# UDP-arabinopyranose mutase (LOC100788017) in Glycine max

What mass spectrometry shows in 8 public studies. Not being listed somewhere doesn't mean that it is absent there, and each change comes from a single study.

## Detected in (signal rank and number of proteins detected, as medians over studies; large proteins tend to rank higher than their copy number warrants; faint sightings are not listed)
- root [no. 61 of 5500 (1 study)]
- alternative protein food [no. 680 of 4300 (1 study)]
- leaf [no. 790 of 1900 (3 studies, 210 to 990)]
- leaf (Glycine max with Tetranychus urticae) [no. 580 of 840 (1 study)]
- radicle [no. 1300 of 3100 (1 study)]
- seed [no. 1900 of 3500 (1 study)]